PE O-18:3_18:1

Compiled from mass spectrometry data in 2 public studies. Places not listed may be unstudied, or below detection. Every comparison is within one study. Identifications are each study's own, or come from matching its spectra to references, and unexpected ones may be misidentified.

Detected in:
- brain (Mus musculus)	1 study
- gastrocnemius muscle (Rattus norvegicus)	1 study
- kidney (Rattus norvegicus)	1 study
- liver (Rattus norvegicus)	1 study
- brown adipose tissue (Rattus norvegicus)	1 study
- white adipose tissue (Rattus norvegicus)	1 study